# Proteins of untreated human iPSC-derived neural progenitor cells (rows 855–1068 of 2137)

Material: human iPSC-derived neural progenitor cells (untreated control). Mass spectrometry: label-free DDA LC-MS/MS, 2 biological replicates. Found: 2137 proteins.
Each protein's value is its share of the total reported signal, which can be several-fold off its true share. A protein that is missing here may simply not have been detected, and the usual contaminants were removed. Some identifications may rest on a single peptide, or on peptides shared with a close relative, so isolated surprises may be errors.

| Rank | Id | Protein | Share (%) |
| --- | --- | --- | --- |
| 855 | IKIP | IKIP protein | 0.013 |
| 856 | DDX18 | RNA helicase | 0.013 |
| 857 | ProteinCenter:sp_canonical[546] | P68402 Platelet-activating factor acetylhydrolase IB subunit alpha2 | 0.013 |
| 858 | PPP1R7 | Protein phosphatase 1 regulatory subunit 7 | 0.013 |
| 859 | YARS1 | Tyrosine--tRNA ligase, cytoplasmic | 0.013 |
| 860 | YLPM1 | YLP motif-containing protein 1 | 0.013 |
| 861 | HMGCL | 3-hydroxy-3-methylglutarate-CoA lyase | 0.013 |
| 862 | ProteinCenter:sp_canonical[622] | P61088 Ubiquitin-conjugating enzyme E2 N | 0.013 |
| 863 | B3KUF8 | cDNA FLJ39753 fis, clone SMINT2018343, highly similar to Synaptic vesicle membrane protein VAT-1homolog | 0.013 |
| 864 | ProteinCenter:sp_canonical[495] | Q9Y6Y0 Influenza virus NS1A-binding protein | 0.013 |
| 865 | COPS8 | COP9 signalosome complex subunit 8 | 0.013 |
| 866 | GRHPR | GRHPR protein | 0.013 |
| 867 | NDUFV1 | NADH dehydrogenase [ubiquinone] flavoprotein 1, mitochondrial | 0.012 |
| 868 | C9orf88 | Chromosome 9 open reading frame 88, isoform CRA_a | 0.012 |
| 869 | ProteinCenter:sp_canonical[256] | Q8IY81 pre-rRNA 2'-O-ribose RNA methyltransferase FTSJ3 | 0.012 |
| 870 | ProteinCenter:sp_canonical[265] | P26641 Elongation factor 1-gamma | 0.012 |
| 871 | DPP3 | Dipeptidyl peptidase 3 | 0.012 |
| 872 | CPSF7 | Cleavage and polyadenylation-specificity factor subunit 7 | 0.012 |
| 873 | ProteinCenter:sp_canonical[603] | O75947 ATP synthase subunit d, mitochondrial | 0.012 |
| 874 | ROCK2 | Non-specific serine/threonine protein kinase | 0.012 |
| 875 | ProteinCenter:sp_canonical[162] | O00231 26S proteasome non-ATPase regulatory subunit 11 | 0.012 |
| 876 | B4DHN0 | Mitogen-activated protein kinase | 0.012 |
| 877 | ProteinCenter:sp_canonical[130] | A6NHR9 Structural maintenance of chromosomes flexible hinge domain-containing protein 1 | 0.012 |
| 878 | FKBP11 | Peptidylprolyl isomerase | 0.012 |
| 879 | ATP6V0D1 | V-type proton ATPase subunit | 0.012 |
| 880 | ProteinCenter:sp_canonical[368] | Q9NRY5 Protein FAM114A2 | 0.012 |
| 881 | PES1 | Pescadillo homolog | 0.012 |
| 882 | GAA | Glucosidase, alpha acid (Pompe disease, glycogen storage disease type II), isoform CRA_a | 0.012 |
| 883 | ProteinCenter:sp_canonical[337] | Q8N6M0 Deubiquitinase OTUD6B | 0.012 |
| 884 | E5KN59 | Peptidyl-prolyl cis-trans isomerase D | 0.012 |
| 885 | TSN | Component 3 of promoter of RISC | 0.012 |
| 886 | ProteinCenter:sp_canonical[270] | Q9BZK7 F-box-like/WD repeat-containing protein TBL1XR1 | 0.012 |
| 887 | A0A384MTQ5 | Terpene cyclase/mutase family member | 0.012 |
| 888 | HNRNPUL1 | Heterogeneous nuclear ribonucleoprotein U-like protein 1 | 0.012 |
| 889 | RPL11 | 60S ribosomal protein L11 | 0.012 |
| 890 | CWF19L1 | CWF19-like 1, cell cycle control (S. pombe), isoform CRA_d | 0.012 |
| 891 | TRIM2 | Tripartite motif-containing protein 2 | 0.012 |
| 892 | ProteinCenter:sp_canonical[245] | Q9UI26 Importin-11 | 0.012 |
| 893 | POLR2A | DNA-directed RNA polymerase II subunit RPB1 | 0.012 |
| 894 | ProteinCenter:sp_canonical[497] | P53384 Cytosolic Fe-S cluster assembly factor NUBP1 | 0.012 |
| 895 | EIF2A | Eukaryotic translation initiation factor 2A | 0.012 |
| 896 | B4DDH9 | cDNA FLJ53820, highly similar to U4/U6.U5 tri-snRNP-associated protein 1 | 0.012 |
| 897 | B4DSN3 | cDNA FLJ60345, highly similar to Protein transport protein Sec24C | 0.012 |
| 898 | ProteinCenter:sp_canonical[382] | Q8WX93 Palladin | 0.012 |
| 899 | B2R761 | Non-specific lipid-transfer protein | 0.012 |
| 900 | SMC4 | Structural maintenance of chromosomes protein | 0.012 |
| 901 | MTAP-ANRIL | S-methyl-5'-thioadenosine phosphorylase | 0.012 |
| 902 | ProteinCenter:sp_canonical[635] | Q53FA7 Quinone oxidoreductase PIG3 | 0.012 |
| 903 | ProteinCenter:sp_canonical[129] | Q01813 ATP-dependent 6-phosphofructokinase, platelet type | 0.012 |
| 904 | DARS | Aspartate--tRNA ligase, cytoplasmic | 0.012 |
| 905 | ENOPH1 | Enolase-phosphatase E1 | 0.012 |
| 906 | ProteinCenter:sp_canonical[472] | Q9NRG0 Chromatin accessibility complex protein 1 | 0.012 |
| 907 | ProteinCenter:sp_canonical[327] | A6NDG6 Glycerol-3-phosphate phosphatase | 0.012 |
| 908 | ProteinCenter:sp_canonical[199] | P30085 UMP-CMP kinase | 0.011 |
| 909 | B4DYD7 | cDNA FLJ56852, highly similar to Huntingtin-interacting protein 1 | 0.011 |
| 910 | B0AZM4 | cDNA, FLJ79464, highly similar to Homo sapiens aquarius | 0.011 |
| 911 | SYNJ2BP-COX16 | Cytochrome c oxidase assembly protein COX16 homolog, mitochondrial | 0.011 |
| 912 | ProteinCenter:sp_canonical[501] | Q96PK6 RNA-binding protein 14 | 0.011 |
| 913 | ProteinCenter:sp_canonical[207] | P29317 Ephrin type-A receptor 2 | 0.011 |
| 914 | ProteinCenter:sp_canonical[651] | P49454 Centromere protein F | 0.011 |
| 915 | ProteinCenter:sp_canonical[508] | O94888 UBX domain-containing protein 7 | 0.011 |
| 916 | Q8NCK5 | cDNA FLJ90195 fis, clone MAMMA1001310 | 0.011 |
| 917 | IRGQ | IRGQ protein | 0.011 |
| 918 | ProteinCenter:sp_canonical[528] | P14550 Aldo-keto reductase family 1 member A1 | 0.011 |
| 919 | ProteinCenter:sp_canonical[243] | Q08J23 RNA cytosine C(5)-methyltransferase NSUN2 | 0.011 |
| 920 | DHX37 | Probable ATP-dependent RNA helicase DHX37 | 0.011 |
| 921 | ProteinCenter:sp_canonical[365] | O76031 ATP-dependent Clp protease ATP-binding subunit clpX-like, mitochondrial | 0.011 |
| 922 | ProteinCenter:sp_canonical[343] | O75607 Nucleoplasmin-3 | 0.011 |
| 923 | GPHN | Molybdopterin molybdenumtransferase | 0.011 |
| 924 | ProteinCenter:sp_canonical[620] | Q96JB2 Conserved oligomeric Golgi complex subunit 3 | 0.011 |
| 925 | PPP4C | Serine/threonine-protein phosphatase | 0.011 |
| 926 | ProteinCenter:sp_canonical[397] | Q12972 Nuclear inhibitor of protein phosphatase 1 | 0.011 |
| 927 | ESD | S-formylglutathione hydrolase | 0.011 |
| 928 | ProteinCenter:sp_canonical[311] | Q9P265 Disco-interacting protein 2 homolog B | 0.011 |
| 929 | B3KNB9 | HBS1-like protein | 0.011 |
| 930 | FTO | Alpha-ketoglutarate-dependent dioxygenase FTO | 0.011 |
| 931 | A8K5U9 | cDNA FLJ75056, highly similar to Homo sapiens phosphatidylinositol binding clathrin assembly protein (PICALM), mRNA | 0.011 |
| 932 | PIGS | PIGS protein | 0.011 |
| 933 | ND5 | NADH-ubiquinone oxidoreductase chain 5 | 0.011 |
| 934 | ProteinCenter:sp_canonical[119] | O95373 Importin-7 | 0.011 |
| 935 | ProteinCenter:sp_canonical[373] | Q8IX12 Cell division cycle and apoptosis regulator protein 1 | 0.011 |
| 936 | ProteinCenter:sp_canonical[553] | P46108 Adapter molecule crk | 0.011 |
| 937 | B3KM42 | Dynein light intermediate chain | 0.011 |
| 938 | PGM3 | Phosphoacetylglucosamine mutase | 0.011 |
| 939 | TNFRSF10D | Tumor necrosis factor receptor superfamily member 10D | 0.011 |
| 940 | ProteinCenter:sp_canonical[661] | Q5RKV6 Exosome complex component MTR3 | 0.011 |
| 941 | ProteinCenter:sp_canonical[668] | Q9NX24 H/ACA ribonucleoprotein complex subunit 2 | 0.011 |
| 942 | BTF3L4 | Transcription factor BTF3 | 0.011 |
| 943 | A8K0C2 | ESCRT-I complex subunit MVB12A | 0.011 |
| 944 | ProteinCenter:sp_canonical[658] | P52655 Transcription initiation factor IIA subunit 1 | 0.011 |
| 945 | POLA1 | DNA polymerase | 0.011 |
| 946 | A8K525 | cDNA FLJ76817, highly similar to Homo sapiens non-POU domain containing, octamer-binding (NONO), mRNA | 0.011 |
| 947 | B2RBH2 | Ecto-5'-nucleotidase | 0.011 |
| 948 | A8K897 | Nuclear pore complex protein Nup93 | 0.011 |
| 949 | A0A384P5V3 | Epididymis secretory sperm binding protein | 0.011 |
| 950 | ProteinCenter:sp_canonical[460] | P54725 UV excision repair protein RAD23 homolog A | 0.01 |
| 951 | C11orf54 | Ester hydrolase C11orf54 | 0.01 |
| 952 | ProteinCenter:sp_canonical[389] | P54687 Branched-chain-amino-acid aminotransferase, cytosolic | 0.01 |
| 953 | ProteinCenter:sp_canonical[480] | Q9NPH2 Inositol-3-phosphate synthase 1 | 0.01 |
| 954 | CNP | 2',3'-cyclic-nucleotide 3'-phosphodiesterase | 0.01 |
| 955 | DHRS4L2 | Dehydrogenase/reductase SDR family member 4-like 2 | 0.01 |
| 956 | ProteinCenter:sp_canonical[208] | P49903 Selenide, water dikinase 1 | 0.01 |
| 957 | ProteinCenter:sp_canonical[450] | Q9UJY4 ADP-ribosylation factor-binding protein GGA2 | 0.01 |
| 958 | ProteinCenter:sp_canonical[493] | P80303 Nucleobindin-2 | 0.01 |
| 959 | LPCAT1 | Lysophosphatidylcholine acyltransferase 1 | 0.01 |
| 960 | SELENOF | Selenoprotein F | 0.01 |
| 961 | EXOSC2 | Ribosomal RNA-processing protein 4 | 0.01 |
| 962 | SEZ6L | SEZ6L protein | 0.01 |
| 963 | EIF3E | Eukaryotic translation initiation factor 3 subunit E | 0.01 |
| 964 | TBCB | Tubulin-folding cofactor B | 0.01 |
| 965 | CUL1 | Uncharacterized protein CUL1 | 0.01 |
| 966 | ProteinCenter:sp_canonical[646] | Q9Y281 Cofilin-2 | 0.01 |
| 967 | ProteinCenter:sp_canonical[163] | Q8WYP5 Protein ELYS | 0.01 |
| 968 | ProteinCenter:sp_canonical[478] | Q8TD30 Alanine aminotransferase 2 | 0.01 |
| 969 | APMAP | Adipocyte plasma membrane-associated protein | 0.01 |
| 970 | MRPL10 | Mitochondrial ribosomal protein L10, isoform CRA_d | 0.01 |
| 971 | ADSL | Adenylosuccinate lyase | 0.01 |
| 972 | B4DZJ7 | Transcription elongation factor SPT5 | 0.01 |
| 973 | COPE | Coatomer subunit epsilon | 0.01 |
| 974 | GIG18 | Aspartate aminotransferase | 0.01 |
| 975 | B3KM81 | cDNA FLJ10471 fis, clone NT2RP2000045, highly similar to DnaJ homolog subfamily A member 3, mitochondrial | 0.01 |
| 976 | A8K9T8 | cDNA FLJ76106, highly similar to Homo sapiens neurolysin (metallopeptidase M3 family) (NLN), mRNA | 0.01 |
| 977 | ProteinCenter:sp_canonical[691] | Q9BSH4 Translational activator of cytochrome c oxidase 1 | 0.01 |
| 978 | B4DQD9 | cDNA FLJ61154, highly similar to Replication protein A 32 kDa subunit | 0.01 |
| 979 | B7Z4Z4 | Peroxin-14 | 0.0099 |
| 980 | ProteinCenter:sp_canonical[158] | Q01970 1-phosphatidylinositol 4,5-bisphosphate phosphodiesterase beta-3 | 0.0099 |
| 981 | INF2 | Inverted formin-2 | 0.0099 |
| 982 | ProteinCenter:sp_canonical[383] | Q9H4A4 Aminopeptidase B | 0.0099 |
| 983 | ProteinCenter:sp_canonical[284] | P60983 Glia maturation factor beta | 0.0099 |
| 984 | B2R7W0 | Methenyltetrahydrofolate cyclohydrolase | 0.0099 |
| 985 | ProteinCenter:sp_canonical[161] | Q5UIP0 Telomere-associated protein RIF1 | 0.0099 |
| 986 | ProteinCenter:sp_canonical[335] | Q9UBV2 Protein sel-1 homolog 1 | 0.0098 |
| 987 | ProteinCenter:sp_canonical[360] | Q9H7Z7 Prostaglandin E synthase 2 | 0.0098 |
| 988 | PRC1 | Protein regulator of cytokinesis 1, isoform CRA_e | 0.0098 |
| 989 | RPS4X | RPS4X protein | 0.0098 |
| 990 | Q9Y3E8 | Glyoxalase domain-containing protein 4 | 0.0098 |
| 991 | ProteinCenter:sp_canonical[496] | P13984 General transcription factor IIF subunit 2 | 0.0098 |
| 992 | TNPO2 | Transportin 2 (Importin 3, karyopherin beta 2b), isoform CRA_b | 0.0098 |
| 993 | ProteinCenter:sp_canonical[466] | O15144 Actin-related protein 2/3 complex subunit 2 | 0.0098 |
| 994 | ProteinCenter:sp_canonical[184] | Q9Y3F4 Serine-threonine kinase receptor-associated protein | 0.0097 |
| 995 | COPS6 | COP9 signalosome complex subunit 6 | 0.0097 |
| 996 | B4DZJ6 | cDNA FLJ54706, highly similar to Ubiquitin-associated protein 2-like | 0.0097 |
| 997 | Q71V07 | Signal recognition particle subunit SRP72 | 0.0096 |
| 998 | A8KAP9 | Argininosuccinate synthase | 0.0096 |
| 999 | FDXR | NADPH:adrenodoxin oxidoreductase, mitochondrial | 0.0096 |
| 1000 | SMC1A | Structural maintenance of chromosomes protein | 0.0096 |
| 1001 | DKFZp686P17171 | Uncharacterized protein DKFZp686P17171 | 0.0096 |
| 1002 | PSMD13 | 26S proteasome non-ATPase regulatory subunit 13 | 0.0095 |
| 1003 | B4DRV4 | Osteonectin | 0.0095 |
| 1004 | ProteinCenter:sp_canonical[272] | O95400 CD2 antigen cytoplasmic tail-binding protein 2 | 0.0095 |
| 1005 | B2RB07 | Ubiquitin carboxyl-terminal hydrolase | 0.0095 |
| 1006 | IVD | Butyryl-CoA dehydrogenase | 0.0095 |
| 1007 | A8K5Y7 | cDNA FLJ78655, highly similar to Homo sapiens exportin 5 (XPO5), mRNA | 0.0094 |
| 1008 | ProteinCenter:sp_canonical[499] | Q9BS26 Endoplasmic reticulum resident protein 44 | 0.0094 |
| 1009 | ProteinCenter:sp_canonical[159] | Q9UNX4 WD repeat-containing protein 3 | 0.0094 |
| 1010 | ProteinCenter:sp_canonical[295] | Q6UXN9 WD repeat-containing protein 82 | 0.0093 |
| 1011 | EPS15L1 | Epidermal growth factor receptor substrate 15-like 1 | 0.0093 |
| 1012 | ProteinCenter:sp_canonical[218] | Q14240 Eukaryotic initiation factor 4A-II | 0.0093 |
| 1013 | LGALS3BP | Galectin-3-binding protein | 0.0093 |
| 1014 | PPP6R3 | Serine/threonine-protein phosphatase 6 regulatory subunit 3 | 0.0093 |
| 1015 | DNAJC7 | DnaJ homolog subfamily C member 7 | 0.0093 |
| 1016 | ProteinCenter:sp_canonical[471] | Q9NQH7 Xaa-Pro aminopeptidase 3 | 0.0093 |
| 1017 | ProteinCenter:sp_canonical[260] | Q6DKJ4 Nucleoredoxin | 0.0093 |
| 1018 | ProteinCenter:sp_canonical[394] | Q96DB5 Regulator of microtubule dynamics protein 1 | 0.0092 |
| 1019 | RNPS1 | RNA-binding protein with serine-rich domain 1 | 0.0092 |
| 1020 | ProteinCenter:sp_canonical[345] | P61086 Ubiquitin-conjugating enzyme E2 K | 0.0092 |
| 1021 | PSMC2 | 26S proteasome AAA-ATPase subunit RPT1 | 0.0092 |
| 1022 | ProteinCenter:sp_canonical[55] | P53618 Coatomer subunit beta | 0.0092 |
| 1023 | SUCLA2 | Succinate--CoA ligase | 0.0092 |
| 1024 | ATP6AP2 | ATPase H(+)-transporting lysosomal accessory protein 2 | 0.0091 |
| 1025 | ProteinCenter:sp_canonical[364] | O95983 Methyl-CpG-binding domain protein 3 | 0.009 |
| 1026 | ProteinCenter:sp_canonical[281] | Q9NQT4 Exosome complex component RRP46 | 0.009 |
| 1027 | ProteinCenter:sp_canonical[624] | Q9C0H2 Protein tweety homolog 3 | 0.0089 |
| 1028 | B2R7D2 | 2,3-bisphosphoglycerate 3-phosphatase | 0.0089 |
| 1029 | ATL3 | Atlastin-3 | 0.0089 |
| 1030 | ProteinCenter:sp_canonical[210] | Q9HD20 Endoplasmic reticulum transmembrane helix translocase | 0.0089 |
| 1031 | B4DSK7 | Mediator of RNA polymerase II transcription subunit 1 | 0.0089 |
| 1032 | EIF2AK4 | Non-specific serine/threonine protein kinase | 0.0089 |
| 1033 | ProteinCenter:sp_canonical[477] | Q9UJW0 Dynactin subunit 4 | 0.0089 |
| 1034 | ProteinCenter:sp_canonical[529] | P49756 RNA-binding protein 25 | 0.0089 |
| 1035 | AK1 | Adenylate kinase isoenzyme 1 | 0.0088 |
| 1036 | DKFZp762I166 | Uncharacterized protein DKFZp762I166 | 0.0087 |
| 1037 | ProteinCenter:sp_canonical[106] | Q6PGP7 SKI3 subunit of superkiller complex protein | 0.0087 |
| 1038 | ProteinCenter:sp_canonical[306] | O60282 Kinesin heavy chain isoform 5C | 0.0087 |
| 1039 | ProteinCenter:sp_canonical[621] | Q8NFV4 Protein ABHD11 | 0.0087 |
| 1040 | B3KM43 | cDNA FLJ10228 fis, clone HEMBB1000119, highly similar to N-acetylserotonin O-methyltransferase-like protein | 0.0087 |
| 1041 | ProteinCenter:sp_canonical[610] | Q04206 Transcription factor p65 | 0.0087 |
| 1042 | TIGAR | Chromosome 12 open reading frame 5, isoform CRA_b | 0.0087 |
| 1043 | ACTB | Actin, cytoplasmic 1 | 0.0087 |
| 1044 | RAB5B | RAB5B protein | 0.0086 |
| 1045 | Q59EH3 | Low molecular weight cytosolic acid phosphatase | 0.0086 |
| 1046 | ProteinCenter:sp_canonical[226] | Q16352 Alpha-internexin | 0.0085 |
| 1047 | ProteinCenter:sp_canonical[483] | Q9Y570 Protein phosphatase methylesterase 1 | 0.0085 |
| 1048 | NCAPH | Condensin complex subunit 2 | 0.0085 |
| 1049 | MDH1 | Cytosolic malate dehydrogenase | 0.0085 |
| 1050 | MYEF2 | Myelin expression factor 2 | 0.0085 |
| 1051 | B4DZC9 | Non-specific serine/threonine protein kinase | 0.0085 |
| 1052 | A8K883 | cDNA FLJ77590, highly similar to Homo sapiens leucine rich repeat containing 1, mRNA | 0.0085 |
| 1053 | Q53G69 | Translocase of inner mitochondrial membrane 44 homolog | 0.0085 |
| 1054 | CDC73 | Parafibromin | 0.0085 |
| 1055 | ProteinCenter:sp_canonical[425] | Q8WU90 Zinc finger CCCH domain-containing protein 15 | 0.0084 |
| 1056 | EIF2AK2 | eIF2AK2 protein | 0.0084 |
| 1057 | ProteinCenter:sp_canonical[399] | P40855 Peroxisomal biogenesis factor 19 | 0.0084 |
| 1058 | SRI | Sorcin | 0.0084 |
| 1059 | CASK | Peripheral plasma membrane protein CASK | 0.0084 |
| 1060 | Q9NVF8 | cDNA FLJ10762 fis, clone NT2RP4000008, moderately similar to CHLORINE CHANNEL PROTEIN P64 | 0.0083 |
| 1061 | PSMA4 | Proteasome subunit alpha type | 0.0083 |
| 1062 | Q6LAF7 | Cathepsin L | 0.0083 |
| 1063 | SARS2 | Seryl-tRNA synthetase | 0.0083 |
| 1064 | ProteinCenter:sp_canonical[187] | Q8NBF2 NHL repeat-containing protein 2 | 0.0083 |
| 1065 | DCLK2 | Serine/threonine-protein kinase DCLK2 | 0.0083 |
| 1066 | ProteinCenter:sp_canonical[63] | P46939 Utrophin | 0.0083 |
| 1067 | ProteinCenter:sp_canonical[504] | Q6IBS0 Twinfilin-2 | 0.0082 |
| 1068 | ProteinCenter:sp_canonical[379] | Q13564 NEDD8-activating enzyme E1 regulatory subunit | 0.0082 |